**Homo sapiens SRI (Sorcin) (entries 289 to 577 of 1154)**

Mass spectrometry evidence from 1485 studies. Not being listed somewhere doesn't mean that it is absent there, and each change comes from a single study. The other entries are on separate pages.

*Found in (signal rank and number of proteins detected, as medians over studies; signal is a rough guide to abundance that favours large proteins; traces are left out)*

gastric cancer cell lines; #880 of 7500 (1 study)
SK-N-BE(2) cells; #830 of 6600 (2 studies, 530 to 1100)
glioblastoma primary cells; #580 of 3200 (1 study)
pericytes (Homo sapiens with Severe acute respiratory syndrome coronavirus 2); #830 of 6500 (1 study)
hESC-derived organoids; #880 of 7200 (1 study)
U-87 MG cells; #750 of 5200 (4 studies, 360 to 2200)
pheochromocytoma cells; #630 of 3600 (1 study)
amnion; #480 of 2100 (1 study)
CD4+ T cells; #750 of 5200 (4 studies, 660 to 2900)
HPAC cells; #510 of 2400 (3 studies, 500 to 1500)
KG-1a cells; #810 of 6000 (1 study)
skin organoid epidermis; #880 of 7100 (1 study)
Burkitt lymphoma tumor; #740 of 4900 (1 study)
A375R cells; #800 of 5600 (1 study)
BJ-5ta cells; #850 of 6400 (1 study)
BxPC-3 cells; #520 of 2400 (1 study)
skeletal muscle myotubes; #630 of 3600 (1 study)
inner limiting membrane; #280 of 670 (1 study)
monocyte-derived mature dendritic cells (Homo sapiens with Human alphaherpesvirus 1); #670 of 3900 (1 study)
epidermal keratinocytes; #530 of 2500 (2 studies, 480 to 580)
HSB-2 cells; #620 of 3300 (1 study)
peripheral blood AML blasts; #800 of 5500 (1 study)
SW1463 cells; #1000 of 8600 (1 study)
intervertebral disc; #400 of 1400 (1 study)
iPSC-derived skeletal muscle cells; #370 of 1200 (1 study)
imBMEP-A cells; #640 of 3500 (1 study)
retina; #700 of 4100 (2 studies, 450 to 940)
hCMEC/D3 cells; #810 of 5500 (2 studies, 690 to 930)
LN-229 cells; #580 of 2900 (1 study)
neural progenitor cells; #690 of 4000 (6 studies, 65 to 1100)
low-grade serous ovarian carcinoma cell lines; #810 of 5500 (1 study)
U1 cells (Homo sapiens with Human immunodeficiency virus 1); #880 of 6400 (1 study)
tumor; #860 of 6200 (1 study)
femoral artery; #660 of 3600 (1 study)
uterine fluid; #540 of 2400 (1 study)
U251 cells; #810 of 5400 (3 studies, 340 to 1100)
2-cell embryo; #860 of 6100 (1 study)
iPSC-derived neural stem cells (Homo sapiens with Zika virus); #430 of 1500 (1 study)
epidermis; #520 of 2300 (3 studies, 500 to 800)
uterosacral ligament; #330 of 870 (1 study)
SW480 cells; #890 of 6500 (9 studies, middle half 720 to 1100)
pericytes (Homo sapiens with Human immunodeficiency virus 1 with Severe acute respiratory syndrome coronavirus 2); #890 of 6500 (1 study)
fibroblastic foci; #490 of 2000 (2 studies, 470 to 520)
LPS141 cells; #900 of 6600 (1 study)
induced pluripotent stem cells; #900 of 6700 (19 studies, middle half 630 to 1400)
LUHMES cells; #760 of 4700 (2 studies, 720 to 800)
hTERT RPE-1 cells; #940 of 7100 (3 studies, 480 to 1200)
coronary artery smooth muscle cells; #670 of 3600 (2 studies)
SUIT-2 cells; #530 of 2300 (2 studies, 500 to 570)
dermal fibroblasts; #850 of 5700 (8 studies, middle half 620 to 1600)
BT40 cells; #760 of 4600 (1 study)
bronchial epithelial cells; #680 of 3700 (3 studies, 530 to 990)
MNT-1 cells; #860 of 5800 (2 studies, 540 to 1200)
Kasumi-1 cells; #760 of 4500 (3 studies, 530 to 1900)
AGS cells; #820 of 5300 (3 studies, 730 to 1900)
LN-18 cells; #540 of 2300 (1 study)
bone marrow leukemic blasts; #530 of 2200 (1 study)
RPTEC/TERT1 cells; #660 of 3300 (2 studies, 530 to 780)
ACHN cells; #670 of 3400 (1 study)
SU-DIPGXIII cells; #580 of 2600 (1 study)
KMS-34 cells; #780 of 4700 (1 study)
pluripotent stem cells; #860 of 5600 (1 study)
saliva (microbial community with Homo sapiens); #420 of 1400 (1 study)
oocytes; #500 of 1900 (1 study)
MCF10A cells; #770 of 4500 (10 studies, middle half 750 to 1200)
hepatocyte-like cells; #660 of 3300 (1 study)
HCC1937 cells; #740 of 4100 (1 study)
HPDE cells; #590 of 2500 (1 study)
lung alveoli; #480 of 1700 (1 study)
prostate cancer organoids; #990 of 7100 (1 study)
germinal vesicle oocytes; #910 of 6000 (1 study)
LS174T cells; #690 of 3500 (1 study)
bone marrow mesenchymal stromal cells; #820 of 4800 (2 studies, 720 to 920)
blood neutrophils; #690 of 3500 (10 studies, middle half 270 to 1000)
pancreas; #700 of 3600 (6 studies, 280 to 1000)
ME-1 cells; #900 of 5800 (1 study)
HFFF-TERT fibroblasts (Homo sapiens with human cytomegalovirus); #900 of 5800 (1 study)
lymph node; #530 of 2000 (1 study)
iPSC-derived astrocytes; #980 of 6900 (3 studies, 290 to 1900)
HAP1 cells; #990 of 7000 (11 studies, middle half 750 to 1600)
luminal progenitor cells; #900 of 5800 (1 study)
HT-29 cells; #1000 of 7100 (6 studies, 420 to 2500)
bone marrow plasma cells; #830 of 4900 (2 studies, 330 to 1300)
synovial membrane; #990 of 7000 (1 study)
peripheral blood leukemia cells; #890 of 5600 (3 studies, 760 to 1200)
MDA-MB-436 cells; #480 of 1600 (1 study)
aortic smooth muscle cells; #860 of 5300 (1 study)
A431 cells; #940 of 6200 (4 studies, 510 to 1700)
lymph node perfusate; #460 of 1500 (1 study)
premotor cortex; #730 of 3700 (1 study)
H4 cells; #860 of 5100 (1 study)
MOLT-4 cells; #900 of 5600 (2 studies, 800 to 1000)
B cells; #650 of 2900 (3 studies, 440 to 1600)
K562 cells; #930 of 5900 (23 studies, middle half 690 to 1600)
ECRF24 cells; #700 of 3300 (1 study)
Expi293F cells; #710 of 3400 (1 study)
neutrophils; #660 of 2900 (5 studies, 450 to 1500)
DKFZ-BT66 cells; #920 of 5700 (1 study)
HGEK-16 gingival keratinocytes (Homo sapiens with Aggregatibacter aphrophilus with Aggregatibacter actinomycetemcomitans); #700 of 3300 (1 study)
mature monocyte-derived dendritic cells (Homo sapiens with human herpesvirus 1); #750 of 3800 (1 study)
gastric tumor stroma; #480 of 1500 (1 study)
cerebral arteries; #250 of 430 (1 study)
Huh7 xenograft tumor (Homo sapiens with Mus musculus); #810 of 4400 (1 study)
ovarian carcinoma; #820 of 4400 (1 study)
right atrium; #890 of 5200 (2 studies, 860 to 920)
macrophages; #740 of 3600 (2 studies, 700 to 780)
Flp-In 293 cells; #1100 of 7700 (1 study)
iPSC-derived retinal pigment epithelium; #1100 of 7600 (1 study)
HGEK-16 gingival keratinocytes (Homo sapiens with Aggregatibacter aphrophilus); #720 of 3300 (1 study)
P12-ICHIKAWA cells; #720 of 3300 (1 study)
CD3+ T cells; #690 of 3100 (1 study)
skin; #700 of 3200 (10 studies, middle half 520 to 820)
adrenal medulla; #610 of 2400 (1 study)
brain capillary; #250 of 390 (1 study)
CD34+ bone marrow cells; #800 of 4100 (1 study)
HMy2.C1R cells; #1100 of 7700 (1 study)
H1688 cells; #580 of 2200 (1 study)
thyroid; #550 of 1900 (3 studies, 430 to 770)
EOL-1 cells; #960 of 5900 (1 study)
GSC456 glioblastoma stem cells; #1100 of 7000 (1 study)
HGEK-16 gingival keratinocytes (Homo sapiens with Aggregatibacter actinomycetemcomitans); #730 of 3300 (1 study)
fibroblasts (Homo sapiens with Human betaherpesvirus 5); #1000 of 6900 (1 study)
left atrium; #920 of 5300 (1 study)
iPSC-derived cardiomyocyte differentiation culture; #840 of 4400 (1 study)
HEK293T cells; #920 of 5300 (46 studies, middle half 690 to 1200)
NIH:OVCAR-3 cells; #890 of 4900 (1 study)
brown adipocytes; #710 of 3100 (1 study)
Ewing sarcoma cells; #1100 of 7300 (1 study)
OKF6/TERT1 cells; #830 of 4100 (1 study)
trophoblast stem cells; #930 of 5200 (2 studies, 740 to 1100)
QBI-293 cells; #1100 of 7000 (1 study)
testis; #980 of 5700 (1 study)
N/TERT keratinocytes; #880 of 4700 (1 study)
NB1 cells; #1200 of 8300 (2 studies, 340 to 2000)
MDA-MB-468 cells; #970 of 5600 (5 studies, 370 to 1200)
liver sinusoidal endothelial cells; #1100 of 6800 (1 study)
CD8+ T cells; #630 of 2400 (4 studies, 310 to 750)
CCRF-CEM cells; #790 of 3600 (1 study)
intestinal epithelial cell monolayers; #970 of 5500 (1 study)
gingival crevicular fluid (Homo sapiens with microbial community); #650 of 2500 (1 study)
RH36 cells; #850 of 4300 (1 study)
HGEK-16 gingival keratinocytes; #730 of 3100 (1 study)
U2OS cells; #920 of 5000 (19 studies, middle half 750 to 1400)
ocular surface; #520 of 1600 (1 study)
organotypic epidermis; #1100 of 6700 (1 study)
BEAS-2B cells; #940 of 5100 (2 studies, 620 to 1300)
placenta; #520 of 1600 (3 studies, 260 to 640)
kidney tubular epithelial cells; #1300 of 9200 (1 study)
MIA PaCa-2 cells; #940 of 5100 (13 studies, middle half 670 to 1300)
HCC38 cells; #410 of 960 (1 study)
SK-MEL-239 cells; #900 of 4700 (1 study)
Huh7 cells; #1100 of 7000 (12 studies, middle half 900 to 1700)
cancer-associated fibroblasts; #1100 of 6700 (2 studies, 580 to 1600)
placental villi; #760 of 3200 (1 study)
PNT1A cells; #970 of 5300 (1 study)
skin tumor; #1100 of 6500 (1 study)
monocyte-derived dendritic cells; #620 of 2100 (1 study)
SNU-C5 cells (Homo sapiens with Escherichia coli); #1300 of 9100 (1 study)
cardiac microtissue; #770 of 3300 (1 study)
triple-negative breast cancer cells; #640 of 2300 (1 study)
iPSC-derived neural cells; #1200 of 8300 (1 study)
A375 cells; #1000 of 5600 (16 studies, middle half 600 to 1200)
BE(2)-C cells; #990 of 5400 (2 studies, 640 to 1300)
brain parenchyma; #320 of 570 (1 study)
paraganglioma; #790 of 3500 (1 study)
BT-549 cells; #1100 of 7000 (3 studies, 630 to 1600)
iPSC-derived cardiomyocytes; #1000 of 6000 (7 studies, 710 to 2200)
exocrine pancreas parenchyma; #680 of 2500 (1 study)
embryo; #470 of 1200 (1 study)
PEO1 cells; #1100 of 6300 (1 study)
carotid atherosclerotic plaque; #750 of 3000 (2 studies, 550 to 960)
pancreatic stroma; #610 of 2000 (1 study)
right atrial appendage; #860 of 3900 (1 study)
Hs68 cells; #470 of 1200 (1 study)
SiHa cells; #520 of 1400 (1 study)
heart; #720 of 2800 (5 studies, 210 to 1100)
PEER cells; #800 of 3400 (1 study)
cortical organoids; #960 of 4800 (5 studies, 360 to 2300)
SKM-1 cells; #1100 of 6000 (1 study)
MO3.13 cells; #680 of 2400 (2 studies, 460 to 910)
HEK293 cells; #1000 of 5500 (51 studies, middle half 630 to 1400)
renal proximal tubular epithelial cells; #1200 of 7500 (1 study)
iris; #730 of 2800 (1 study)
nucleus pulposus; #400 of 830 (1 study)
dorsolateral prefrontal cortex; #740 of 2800 (1 study)
lung microvascular endothelial cells; #940 of 4600 (1 study)
kidney cortex; #780 of 3100 (3 studies, 160 to 1300)
nasal mucosa; #880 of 4000 (1 study)
bronchial epithelial cells (Homo sapiens with Severe acute respiratory syndrome coronavirus 2); #1000 of 5400 (1 study)
UMRC-2 cells; #690 of 2400 (1 study)
T24 cells; #930 of 4400 (4 studies, 400 to 1400)
left ventricle; #1000 of 5000 (5 studies, 600 to 3800)
JSQ-3 cells; #800 of 3300 (1 study)
mesenchymal stem cells; #1100 of 6300 (3 studies, 1100 to 1900)
RC-K8 cells; #1200 of 7800 (1 study)
appendix; #630 of 2000 (1 study)
ovarian clear cell carcinoma cells; #1100 of 6100 (1 study)
MOLM-13 cells; #980 of 4800 (4 studies, 280 to 1600)
mature scar; #530 of 1400 (1 study)
MCF-7 cells; #960 of 4600 (31 studies, middle half 720 to 1300)
fibroblasts (Homo sapiens with Murine respirovirus); #1200 of 7300 (1 study)
skin fibroblasts; #910 of 4100 (8 studies, middle half 820 to 1100)
SNU-C5 cells; #1300 of 8000 (1 study)
HUVEC-CS cells; #1100 of 5900 (1 study)
EGI-1 cells; #1100 of 5800 (1 study)
hepatic progenitor cells; #840 of 3400 (1 study)
regulatory T cells; #800 of 3100 (1 study)
renal proximal tubular epithelial cells (Homo sapiens with BK polyomavirus); #1200 of 7500 (1 study)
iPSC-derived neuronal cells; #1300 of 7600 (1 study)
SKOV3-IP1 cells; #1100 of 6300 (1 study)
H226 cells; #810 of 3100 (1 study)
pancreatic cancer cells; #1200 of 7000 (2 studies, 810 to 1600)
AMO-1 cells; #910 of 3900 (2 studies, 890 to 940)
umbilical cord blood; #680 of 2200 (1 study)
T2 cells; #1000 of 4700 (1 study)
HEK293T cells (Homo sapiens with Severe acute respiratory syndrome coronavirus 2); #1100 of 5200 (1 study)
ventricular zone; #740 of 2600 (1 study)
urothelial cells (Homo sapiens with BK polyomavirus); #1300 of 7500 (1 study)
blood platelets; #740 of 2600 (4 studies, 310 to 1900)
OVCAR-3 cells; #1300 of 7300 (3 studies, 420 to 2300)
esophagus; #1000 of 4600 (4 studies, 480 to 1300)
skeletal muscle organoids; #450 of 920 (1 study)
SK-N-SH cells (Homo sapiens with Japanese encephalitis virus); #830 of 3200 (1 study)
thymus; #820 of 3100 (1 study)
KGN cells; #940 of 4100 (3 studies, 570 to 1000)
HaCaT cells; #710 of 2300 (10 studies, middle half 480 to 820)
PL-21 cells; #1100 of 5700 (1 study)
Panc 10.05 cells; #1100 of 5500 (1 study)
iPSC-derived podocytes; #860 of 3400 (1 study)
HepaRG cells; #700 of 2200 (3 studies, 660 to 790)
urothelial cells; #1300 of 7500 (1 study)
MV4-11 cells; #1200 of 6300 (6 studies, 750 to 2000)
RPE1 cells; #920 of 3800 (4 studies, 540 to 1100)
retinal pigment epithelium; #1300 of 7100 (1 study)
melanoma; #1300 of 7300 (3 studies, 650 to 1600)
patient-derived tumoroids; #1200 of 6600 (1 study)
OCI-AML5 cells; #1100 of 5900 (1 study)
THP-1 cells (Homo sapiens with Mycobacterium marinum); #830 of 3100 (1 study)
MDA-MB-231 cells; #970 of 4100 (38 studies, middle half 700 to 1400)
A549-ACE2 cells; #1100 of 5400 (2 studies, 1000 to 1200)
brain organoids (Homo sapiens with Oropouche virus); #1100 of 5200 (1 study)
bronchial epithelial cells (Homo sapiens with Severe acute respiratory syndrome-related coronavirus); #1100 of 5400 (1 study)
iPSC-derived cardiac cells; #1200 of 6800 (1 study)
A549 cells; #1200 of 6200 (30 studies, middle half 900 to 1600)
143B cells; #1000 of 4500 (1 study)
H9 embryonic stem cells; #1000 of 4600 (1 study)
A549-ACE2 cells (Homo sapiens with Severe acute respiratory syndrome coronavirus 2); #1100 of 5400 (2 studies, 1000 to 1200)
tonsil; #920 of 3600 (2 studies, 880 to 950)
bone marrow; #950 of 3800 (2 studies, 570 to 1300)
bone marrow mesenchymal stem cells; #970 of 4000 (3 studies, 330 to 3800)
IMR-32 cells; #860 of 3200 (1 study)
drain fluid; #590 of 1500 (1 study)
SK-BR-3 cells; #1100 of 5600 (3 studies, 580 to 1700)
Hs 766T cells; #750 of 2400 (2 studies, 660 to 840)
U937 cells; #1100 of 5400 (6 studies, 470 to 1400)
fibroblasts (Homo sapiens with human cytomegalovirus); #1200 of 6600 (1 study)
OMM2.5 cells; #900 of 3400 (1 study)
pancreatic tumor stroma; #680 of 1900 (1 study)
A431/CCKBR cells; #920 of 3500 (1 study)
A549 cells (Homo sapiens with Influenza A virus); #1300 of 7100 (4 studies, 1000 to 3300)
NCI-H1975 cells; #1400 of 7900 (1 study)
foreskin fibroblasts; #850 of 3000 (3 studies, 440 to 1600)
AML cells; #1200 of 5800 (4 studies, 150 to 3100)
melanoma tumor; #810 of 2700 (1 study)
PLB-985 cells; #1200 of 5900 (1 study)
293T cells; #1100 of 5400 (2 studies, 800 to 1500)
fibroblasts; #1200 of 5700 (6 studies, 720 to 2500)
Ewing sarcoma xenograft tumors (Homo sapiens with Mus musculus); #1200 of 5600 (1 study)
epithelial cells; #840 of 2900 (1 study)
SEM cells; #1400 of 8100 (1 study)
A549-hACE2 cells; #1300 of 6700 (1 study)
DAOY cells; #1200 of 5900 (2 studies, 1000 to 1400)
HEL92.1.7 cells; #1200 of 5800 (1 study)
kidney; #880 of 3100 (8 studies, middle half 620 to 1100)
THP-1 cells (Homo sapiens with Semliki Forest virus); #1100 of 4900 (1 study)
A549-hACE2 cells (Homo sapiens with Severe acute respiratory syndrome coronavirus 2); #1300 of 6700 (1 study)
MDA-MB-415 cells; #1000 of 4000 (1 study)
dental pulp stem cells; #1100 of 4400 (1 study)
CHME3 cells; #990 of 3800 (1 study)
H460 cells; #1100 of 4800 (2 studies, 760 to 1500)
keratinocytes; #1000 of 4100 (6 studies, 430 to 2200)
TT cells; #1500 of 8100 (1 study)
CD8+ T cell clones; #860 of 2800 (1 study)
JeKo-1 cells; #1200 of 5500 (1 study)
SIG-M5 cells; #1200 of 5800 (1 study)
kidney organoids; #1000 of 3800 (2 studies, 520 to 1500)
circulating osteoprogenitor cells; #860 of 2900 (1 study)
RKO cells; #1200 of 5600 (8 studies, middle half 840 to 2300)
SK-OV-3 cells; #1000 of 3900 (5 studies, 520 to 1500)